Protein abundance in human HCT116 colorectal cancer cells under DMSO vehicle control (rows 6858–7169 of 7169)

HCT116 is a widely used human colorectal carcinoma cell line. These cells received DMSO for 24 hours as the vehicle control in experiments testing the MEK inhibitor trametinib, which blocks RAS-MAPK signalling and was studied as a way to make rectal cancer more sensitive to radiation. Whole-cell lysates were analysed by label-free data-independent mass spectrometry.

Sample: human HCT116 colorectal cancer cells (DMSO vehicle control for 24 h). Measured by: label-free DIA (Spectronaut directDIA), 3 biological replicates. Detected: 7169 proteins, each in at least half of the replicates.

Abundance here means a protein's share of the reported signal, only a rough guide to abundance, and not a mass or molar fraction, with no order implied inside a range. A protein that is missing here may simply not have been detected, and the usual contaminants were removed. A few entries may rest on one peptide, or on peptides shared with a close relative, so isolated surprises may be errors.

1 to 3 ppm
- ABCA2
- ABHD3
- ADCY3
- ADIPOR1
- APAF1
- APC
- AREL1
- ARFRP1
- ARID3A
- ASB1
- ASB7
- ATP11C
- BRSK2
- BTRC
- C1orf159
- C4A/C4B
- CASP9
- CASTOR2
- CAVIN3
- CCDC82
- CDH26
- CDPF1
- CENPL
- CRYBG3
- CRYM
- CTIF
- DCUN1D4
- DENND4A
- DGCR6/DGCR6L
- DMWD
- DOT1L
- DPAGT1
- DUSP11
- EPHX4
- ERICH1
- ESPN
- ETV6
- F13A1
- FADS3
- FBLN1
- FEZ2
- FHIP2B
- FOSL1
- FSD1
- GJC1
- GPR39
- GRAMD4
- GTF2H5
- GXYLT1
- HACD1
- HELB
- HKDC1
- HRH1
- HYI
- IFT56
- IFT74
- IP6K1
- IRAK4
- JAG1
- KATNBL1
- KDM4A
- KDM5A
- KIAA1217
- KPNA5
- LRIF1
- LRR1
- LRRC8D
- MAGEB4
- MBIP
- MBNL2
- MCL1
- MFSD9
- MINDY4
- MLX
- MTF2
- MUC12
- NAT1
- NEBL
- NOTCH3
- NSUN3
- NXT2
- OBI1
- OSBPL7
- PHF12
- PIK3C2B
- PIMREG
- PLEKHG1
- PLPP6
- POLK
- PPFIA3
- PPP1R11
- PTPN18
- RAB26
- RASSF2
- RBL2
- RBM20
- RFXANK
- RGS3
- RNF216
- SAPCD2
- SARDH
- SCAND1
- SECTM1
- SETD5
- SH3BGRL2
- SIDT2
- SLC25A44
- SLC26A2
- SLC30A3
- SLC35F2
- SNAP47
- SNRNP35
- SNX19
- SPPL2B
- SSTR5
- ST7
- STAT6
- SUPT3H
- SYNE4
- TADA2B
- TATDN3
- TENT2
- TFAP2A/TFAP2E/TFAP2B
- TFAP4
- TK2
- TMEM260
- TMEM9B
- TMLHE
- TMPPE
- TNFRSF10C
- TNRC6B
- TP53
- TRDMT1
- TTC12
- TTC33
- TTC39A
- TUT4
- UBAP1
- VEZF1
- VWA5A
- WWTR1
- ZFAND5
- ZNF217
- ZNF629
- ZNF654
- ZRANB3

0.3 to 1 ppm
- ADARB1
- AMN1
- ANKRD13D
- ANKRD44
- AP4B1
- ARG2
- BAHCC1
- C2CD4C
- C2orf72
- CASP8AP2
- CBFA2T2
- CCDC88C
- CCNYL1
- CEP350
- CIR1
- CLDN23
- CLSPN
- CNTN1
- COX18
- DAAM1
- DCAF5
- DENND1A
- ENTR1
- ERBB4
- ERCC6
- EXPH5
- FAM111B
- FAM174A
- FAM219A
- FDX2
- FYTTD1
- GALNT14
- GLT8D2
- GRAMD2B
- GRB14
- HEATR5A
- ITPRIPL1
- JTB
- KDM4C
- KLHDC2
- LCMT2
- MAGEA2
- MAP3K15
- MCF2L
- MIS18BP1
- MLF1
- MLLT6
- MLPH
- MOB1B
- MPZL2
- MTMR10
- NAP1L5
- NAV3
- NEIL1
- NET1
- NFE2L1
- NPRL2
- NRBF2
- PCGF3
- PDLIM3
- PIGA
- PLK4
- POT1
- PRR14L
- RAPGEF2
- RNF6
- RPL37
- S100A12
- SEMA7A
- SH3BP5L
- SH3YL1
- SHARPIN
- SHC2
- SLC39A1
- SLC9A1
- SMUG1
- SORBS1
- SP140L
- SS18L1
- SSBP4
- TNKS2
- TNRC6C
- TP73
- TRPM7
- TTC14
- ZBTB14
- ZFYVE19
- ZFYVE26
- ZFYVE9
- ZNF14
- ZNF845

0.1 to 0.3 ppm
- ADAM22
- ADCK5
- AP5S1
- BBS2
- C3orf33
- CAMK1D
- CCDC88A
- CCNI
- CECR2
- CENATAC
- CERK
- CNST
- COBL
- FKBP7
- FLVCR2
- FOXRED2
- HECTD4
- IFT57
- ILRUN
- KICS2
- MVB12B
- NECTIN4
- NUS1
- PEG10
- PHYH
- RAPGEF5
- SFR1
- SGO2
- TMEM101
- TMEM59
- UIMC1
- UNC13D
- ZNF639
- ZNF770

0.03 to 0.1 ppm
- ABRAXAS1
- C11orf52
- CCNE1
- CROCC
- GALNT4
- GRHL1
- LYPD3
- ZNF496

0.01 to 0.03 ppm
- CAVIN2
- HOXB8

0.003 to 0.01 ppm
- CDCA7

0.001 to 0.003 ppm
- DUSP5

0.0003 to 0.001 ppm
- ALPP/ALPG
- ANOS1
- ARID5B
- ARSA
- BST2
- BTBD18
- C18orf32
- C1orf210
- C2orf76
- CABIN1
- CHKB
- DENND3
- DYNLT3
- ENPP5
- GNG7
- GPBP1
- KAT14
- MBOAT2
- NCOA4
- PALM3
- PHYKPL
- RAD51AP1
- SLC35C1
- SLC43A2
- SPG11
- WDR19
- ZDHHC12
- ZNF268
- ZNF407